Plasmodium berghei 60S ribosomal protein L18, putative (PBANKA_1354400)

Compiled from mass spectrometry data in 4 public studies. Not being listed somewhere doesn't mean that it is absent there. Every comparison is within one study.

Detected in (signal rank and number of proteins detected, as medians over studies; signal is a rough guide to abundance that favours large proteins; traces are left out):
• schizonts — rank 240 of 1800 (1 study)
• zygotes — rank 370 of 1200 (1 study)
• salivary gland (Anopheles gambiae with Plasmodium berghei) — rank 810 of 3000 (1 study)

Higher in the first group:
• Plasmodium berghei infection vs uninfected — salivary glands of adult female Anopheles gambiae mosquitoes — quantified only in P. berghei infected (n=3)

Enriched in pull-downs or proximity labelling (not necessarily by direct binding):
• mCherry-PP1c pull-down vs wild-type control pull-down — anti-RFP pull-downs from Plasmodium berghei ANKA schizonts — 2.7× (n=5)